## Homo sapiens RMI2, RecQ-mediated genome instability protein 2 [Q96E14]

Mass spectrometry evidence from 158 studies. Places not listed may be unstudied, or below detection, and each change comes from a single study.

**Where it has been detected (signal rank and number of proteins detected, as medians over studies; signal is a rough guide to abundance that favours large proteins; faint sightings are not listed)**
* hESC-derived organoids [no. 1700 of 7200 (1 study)]
* hematopoietic stem cells [no. 1800 of 3500 (1 study)]
* embryoid bodies [no. 3100 of 7200 (1 study)]
* CD8+ CAR-T cells [no. 3000 of 6400 (1 study)]
* trophectoderm-like cells [no. 3500 of 8600 (1 study)]
* ChiPS4 cells [no. 2300 of 3900 (1 study)]
* induced pluripotent stem cells [no. 3400 of 7700 (9 studies, middle half 2800 to 4600)]
* SK-N-BE(2) cells [no. 3500 of 7600 (1 study)]
* HEK293 Flp-In cells [no. 3700 of 8400 (1 study)]
* SH-SY5Y cells [no. 3700 of 8200 (4 studies, 2800 to 5300)]
* BT-474 cells [no. 3200 of 6100 (3 studies, 3200 to 5000)]
* Flp-In 293 cells [no. 3600 of 7700 (1 study)]
* HEK293A cells [no. 2700 of 4400 (1 study)]
* DAOY cells [no. 3400 of 7000 (1 study)]
* CD4+ CAR-T cells [no. 3000 of 5100 (1 study)]
* MIA PaCa-2 cells [no. 3900 of 8600 (1 study)]
* embryonic stem cells [no. 4000 of 9000 (3 studies, 4000 to 6500)]
* pelvis bone marrow [no. 3200 of 5500 (1 study)]
* Ramos cells [no. 3600 of 6800 (1 study)]
* MD55A3 cells [no. 3800 of 7700 (1 study)]
* VL-17A cells [no. 3400 of 6100 (1 study)]
* NCI-H660 cells [no. 4400 of 9500 (1 study)]
* MV4-11 cells [no. 4200 of 8400 (2 studies, 3800 to 4700)]
* A2780 cells [no. 4200 of 7600 (2 studies, 3100 to 5200)]
* vertebra bone marrow [no. 3500 of 5400 (1 study)]
* PANC-1 cells [no. 4100 of 7200 (2 studies, 3700 to 4400)]
* jejunal enteroids [no. 4000 of 6700 (1 study)]
* SW1463 cells [no. 4500 of 8600 (1 study)]
* lymphoma cell lines [no. 4700 of 9100 (1 study)]
* A549 cells [no. 4200 of 7500 (5 studies, 3200 to 4700)]
* HEK293T cells [no. 4200 of 7300 (11 studies, middle half 2800 to 4800)]
* MCF-7 cells [no. 4300 of 7600 (8 studies, middle half 3400 to 5000)]
* CD4+ T cells [no. 4400 of 7700 (2 studies, 3700 to 5000)]
* A375 cells [no. 4600 of 8500 (2 studies, 3300 to 5900)]
* 2-cell embryo [no. 3900 of 6100 (1 study)]
* THP-1 cells [no. 4000 of 6200 (1 study)]
* prostate cancer cells [no. 5000 of 9600 (1 study)]
* HepG2 cells [no. 4400 of 7700 (5 studies, 650 to 5100)]
* H460 cells [no. 4100 of 6500 (1 study)]
* DLD-1 cells [no. 4900 of 9300 (2 studies, 4200 to 5600)]
* K562 cells [no. 4500 of 7700 (5 studies, 1700 to 5500)]
* Huh7 cells [no. 4700 of 8200 (3 studies, 3700 to 5500)]
* iPSC-derived cardiomyocytes [no. 4800 of 8600 (2 studies, 3100 to 6500)]
* LNCaP cells [no. 4600 of 7800 (2 studies, 4500 to 4600)]
* MDA-MB-231 cells [no. 5000 of 9300 (3 studies, 4400 to 5200)]
* SW480 cells [no. 4800 of 8500 (2 studies)]
* KM12 cells [no. 4300 of 6700 (1 study)]
* QBI-293 cells [no. 4400 of 7000 (1 study)]
* HAP1 cells [no. 4800 of 8100 (4 studies, 4500 to 5400)]
* U1 cells (Homo sapiens with Human immunodeficiency virus 1) [no. 4300 of 6400 (1 study)]
* foreskin fibroblasts [no. 4600 of 7200 (1 study)]
* Jurkat cells [no. 4700 of 7500 (5 studies, 1800 to 5600)]
* A431 cells [no. 4800 of 7900 (1 study)]
* U2OS cells [no. 5100 of 8700 (3 studies, 3400 to 6500)]
* OPM-2 cells [no. 5000 of 8100 (1 study)]
* SEM cells [no. 5000 of 8100 (1 study)]
* T-REx-293 cells [no. 5300 of 8900 (1 study)]
* SW620 cells [no. 5000 of 7900 (1 study)]
* HEK293 cells [no. 4900 of 7700 (13 studies, middle half 4100 to 5600)]
* HMy2.C1R cells [no. 5000 of 7700 (1 study)]
* LX-2 cells [no. 4900 of 7300 (2 studies, 4800 to 4900)]
* MM.1S cells [no. 4900 of 7600 (2 studies, 4400 to 5500)]
* PC-3 cells [no. 5400 of 9000 (1 study)]
* BT-549 cells [no. 4900 of 7200 (2 studies, 4600 to 5200)]
* HT-29 cells [no. 5300 of 8600 (2 studies, 5100 to 5600)]
* LP-1 cells [no. 5400 of 8100 (1 study)]
* NCI-H1975 cells [no. 5400 of 7900 (1 study)]
* Flp-In T-REx 293 cells [no. 5700 of 8300 (1 study)]
* 1321N1 cells [no. 6500 of 11000 (1 study)]
* HCT116 cells [no. 5900 of 8800 (4 studies, 3300 to 6400)]
* Merkel cell carcinoma xenograft tumor (Homo sapiens with Mus musculus) [no. 6700 of 11000 (1 study)]

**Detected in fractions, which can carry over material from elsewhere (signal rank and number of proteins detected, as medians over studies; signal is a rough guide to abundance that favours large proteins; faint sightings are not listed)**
* BLaER1 cells, chromatin [no. 1300 of 4800 (1 study)]

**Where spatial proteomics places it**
* cytosol, including cytoskeleton (UniProt gives nucleus) [HCC827 cells]
* nucleus [HEK293 cells]

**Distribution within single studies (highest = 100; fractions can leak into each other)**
* haematopoietic and lymphoid cancer cell lines 100, esophagus cancer cell lines 82, prostate cancer cell lines 66, endometrium cancer cell lines 66, down to thyroid cancer cells 29
* induced pluripotent stem cells 100, embryoid bodies 87, foreskin fibroblasts 45
* induced pluripotent stem cells 100, HUVEC 13
* HepG2 cells 100, HLF cells 93, HLE cells 78, Hep3B cells 68, down to PLC/PRF/5 cells 4
* PH5CM-LTb1 cells 100, HepG2 cells 79, HLF cells 73, HLE cells 62, down to PLC/PRF/5 cells 3

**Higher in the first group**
* DZNep vs vehicle, SARS-CoV-2 infected [human A549-ACE2 cells]: quantified only in SARS-CoV-2 DZNep (n=4)
* interferon gamma vs untreated [cultured human cardiac endothelial cells]: quantified only in Cardiac IFNγ (n=3)
* Torin vs DMSO [cultured human cells (FamC set)]: 1.8x (n=4)
* cysteine-free medium vs complete medium (24 h) [human HEK293T cells]: 1.6x (n=4)
* iPSC 201B7 vs parental dermal fibroblasts [human induced pluripotent stem cells 201B7 vs human dermal fibroblasts HDF1388 in culture]: 12x (n=3)
* passage 0 vs day 17 of differentiation [human induced pluripotent stem cells differentiated into keratinocytes in culture]: 2x (n=5)
* large cell neuroendocrine carcinoma vs adenocarcinoma [early-stage non-small cell lung cancer tumours]: 1.5x (n=10)
* long-term estrogen-deprived (LTED) cells in their own estrogen-free medium vs parental cells in normal medium [human MCF7 breast cancer cells]: 1.5x (n=3)
* signet ring carcinoma cells vs non-cancerous epithelial cells [laser-microdissected cells from formalin-fixed prostate tissue of a patient with signet ring cell carcinoma]: quantified only in signet ring cells (n=3)

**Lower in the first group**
* 6 Gy irradiation (48 h) vs untreated, in PBRM1 knockout cells [human 1BR3-hTERT immortalized fibroblasts]: 3.5x (n=2)
* PeS-9 (4 µM, 48 h) vs DMSO vehicle [human 22Rv1 prostate cancer cells]: 1.7x (n=3)
* riboflavin-deficient vs 1 µM riboflavin medium, 144 h [human A375 melanoma cells]: 1.7x (n=5)
* gefitinib (48 h) vs untreated, both with control siRNA [human A431 epidermoid carcinoma cells]: 1.4x (n=3)
* PR8 virus with NS1 F103/M106 infection vs mock [human A549 cells]: 2.2x (n=6)
* cisplatin vs dimethylformamide vehicle [human A549 lung carcinoma cells]: 2.1x (n=5)
* 20 µM E2 vs untreated [human BT474 breast cancer cells]: 2.4x (n=4)
* cortical organoids (IDMA medium) vs undifferentiated iPSCs [10-week cortical organoids differentiated from human induced pluripotent stem cells vs human induced pluripotent stem cells (UCLiOO017-A-1 line)]: quantified only in iPSC (n=3)
* Toxoplasma gondii infection vs uninfected [cultured human cells]: quantified only in uninfected (n=6)
* gefitinib-resistant HCC827/GR vs parental HCC827 [human HCC827 lung adenocarcinoma cells]: quantified only in HCC827 parental (n=3)
* ATP5PD knockout vs wild type [human HEK293T cells]: quantified only in wild type (n=3)
* MG132 vs DMSO in cysteine-free medium [human HEK293T cells]: 1.7x (n=4)
* elesclomol with CuCl2 vs vehicle (DMSO) [human HT-1080 fibrosarcoma cells]: 1.3x (n=3)
* RSL3 vs vehicle (DMSO) [human HT-1080 fibrosarcoma cells]: 1.5x (n=3)
* PHD2 and GSTP1 double knockout vs control [human HT29 colorectal cancer cells]: quantified only in Control (n=3)
* DMAG-17 (3 days) vs untreated [proliferative early-passage human IMR90 lung fibroblasts]: 2.1x (n=3)
* serum starvation (0.01% FBS, 1 day) vs complete medium [proliferative early-passage human IMR90 lung fibroblasts]: quantified only in untreated (n=3)
* induced hepatocytes vs iPSCs, both control [induced hepatocytes differentiated from human iPSCs in culture vs human induced pluripotent stem cells]: quantified only in iPSC control (n=5)
* day 7 of neuronal induction vs undifferentiated iPSCs [human iPSC-derived cells carrying doxycycline-inducible NGN2, cultured feeder-free]: quantified only in iPSC (n=3)
* day 14 of neuronal induction vs undifferentiated iPSCs [human iPSC-derived cells carrying doxycycline-inducible NGN2, cultured feeder-free]: 2.6x (n=3)
* day 60 vs day 5 of maturation, wild type [human iPSC-derived cardiomyocytes]: quantified only in WT day 5 (n=3)
* day 60 vs day 5 of maturation, cTnC D65A mutant [human iPSC-derived cardiomyocytes]: quantified only in D65A day 5 (n=3)
* day 17 of differentiation vs day 0 [human induced pluripotent stem cells differentiated into keratinocytes in culture]: 4.1x (n=5)
* day 4 of differentiation vs day 0 iPSCs [human Ff-I01 iPSCs differentiated into hepatocyte-like cells in 2D culture]: 3.9x (n=2)
* day 7 of differentiation vs day 0 iPSCs [human Ff-I01 iPSCs differentiated into hepatocyte-like cells in 2D culture]: 3.6x (n=3)
* day 9 of differentiation vs day 0 iPSCs [human Ff-I01 iPSCs differentiated into hepatocyte-like cells in 2D culture]: 3.3x (n=3)
* day 11 of differentiation vs day 0 iPSCs [human Ff-I01 iPSCs differentiated into hepatocyte-like cells in 2D culture]: 9.6x (n=3); this study has 2 more such comparisons
* basal-out suspension culture vs Matrigel culture, both in differentiation medium for 6 days [human jejunal enteroids derived from adult stem cells]: 2x (n=4)
* apical-out suspension culture vs Matrigel culture, both in differentiation medium for 6 days [human jejunal enteroids derived from adult stem cells]: quantified only in Matrigel enteroids (n=4)
* erdafitinib-resistant vs parental [human JMSU1 bladder cancer cells]: 1.6x (n=3)
* 10-fold excess cysteine vs complete medium (24 h) [human K562 cells]: 1.7x (n=4)
* 10 nM R1881 vs ethanol vehicle [human LNCaP cells grown in charcoal-stripped serum medium]: 3.1x (n=3)
* compound T (48 h) vs DMSO [human LNCaP cells]: 2.6x (n=3)
* STARD7 shRNA knockdown vs control shRNA [human MCF7 breast cancer cells]: 3.9x (n=3)
* tamoxifen-resistant (TAMR) vs parental, both serum-starved and unstimulated [human MCF7 breast cancer cells]: 2.1x (n=3)
* palbociclib (24 h) vs DMSO [human MM.1S multiple myeloma cells]: 1.7x (n=2)
* YKL-06-102 (24 h) vs DMSO [human MM.1S multiple myeloma cells]: 1.5x (n=2)
* RMC-7977 (168 h) vs DMSO [human PANC-1 pancreatic cancer cells]: 2.5x (n=3)
* JWJ-01-306 (5 days) vs DMSO [human pancreatic ductal adenocarcinoma cells]: 1.9x (n=3)
* PC3 prostate cancer cells vs benign RWPE-1 cells, both in MEM [human PC3 prostate cancer cells vs human RWPE-1 benign prostate epithelial cells]: 1.7x (n=3)
* compound T (48 h) vs DMSO [human PC3 cells]: 3.3x (n=3)
* differentiation for 10 days vs undifferentiated, wild type [human SH-SY5Y neuroblastoma cells]: quantified only in WT undifferentiated (n=3)
* 10-fold excess cysteine vs complete medium (24 h) [human SKBR3 cells]: 2.3x (n=3)
* hypoxia vs normoxia, both at pH 6.4 [human SW1222 colorectal cancer cells]: 3.5x (n=3)
* acidic pH 6.4 vs pH 7.4, both in hypoxia [human SW1222 colorectal cancer cells]: 2.9x (n=3)
* DON plus prostratin vs untreated [human U1 promonocytic cells latently infected with HIV-1]: 1.3x (n=3)
* 100 mM ethanol for 48 h vs untreated [human VL-17A cells (HepG2 derivative overexpressing alcohol dehydrogenase and CYP2E1)]: 2.6x (n=5)

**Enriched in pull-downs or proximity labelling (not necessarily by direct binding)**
* FLAG-PLIN5(Δ461-463) pull-down vs FLAG-β-Gal pull-down [anti-FLAG pull-downs from human AC16 cardiomyocytes]: quantified only in PLIN5 Δ461-463 IP (n=3)
* IQGAP3 promoter region 1 DNA pull-down vs control pull-down [biotinylated DNA pull-downs from nuclear extracts of human glioblastoma stem cells]: quantified only in promoter region 1 (n=2)
* IQGAP3 promoter region 2 DNA pull-down vs control pull-down [biotinylated DNA pull-downs from nuclear extracts of human glioblastoma stem cells]: quantified only in promoter region 2 (n=2)
* EYA4-APEX vs cytosolic APEX [APEX proximity-labelling streptavidin pull-downs from human HEK293 cells expressing mu-opioid receptor]: 7.8x (n=3)
* APEX2-ULK1 vs APEX2 alone, both with non-targeting siRNA [APEX2 proximity-labelling streptavidin pull-downs from human HEK293 Flp-In T-REx cells]: 8.4x (n=3)
* nucleosome pull-down vs empty beads [streptavidin-bead pull-downs from human HEK293T cell lysate]: quantified only in nucleosome (n=3)
* chromatosome (unmodified H1.2) pull-down vs empty beads [streptavidin-bead pull-downs from human HEK293T cell lysate]: quantified only in chromatosome unmodified (n=3)
* SMANTIS pulldown in NTC cells vs SMANTIS knockout cells [SMANTIS antisense-oligonucleotide pull-downs from UV-crosslinked human THP-1 monocytic cells]: 2.6x (n=4)
* APEX2-ULK1 wild type vs APEX2 alone, both tethered to mitochondria [APEX2 proximity-labelling streptavidin pull-downs from human U2OS Flp-In T-REx cells expressing mitochondria-anchored FRB-FIS1]: 5.6x (n=3)

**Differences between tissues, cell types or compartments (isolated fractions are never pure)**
* fibroblasts vs iPSCs [Homo sapiens]: 2.2x lower (n=3)
* foreskin fibroblasts vs H9 embryonic stem cells [Homo sapiens]: 1.6x lower (n=3)
* nuclear fraction vs cytoplasmic fraction [Homo sapiens HEK293F cells]: 2.5x higher (n=4)
* HepG2 cells vs PH5CH hepatocytes [Homo sapiens]: 1.5x higher (n=3)
* HUVECs vs iPSCs [Homo sapiens]: 7.5x lower (n=3)

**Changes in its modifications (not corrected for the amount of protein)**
* S20 phosphorylation (Q96E14): brigatinib (2.5 µM, 24 h) vs untreated [human OVCAR-8 ovarian cancer cells]: 2.1x higher (n=3)
* S20 phosphorylation (Q96E14): okadaic acid vs untreated [human retinal pigment epithelial cells]: 1.4x lower (n=3)
* S7 phosphorylation (Q96E14): 10% serum (10 min) vs untreated [human HaCaT cells]: 2.2x higher (n=4)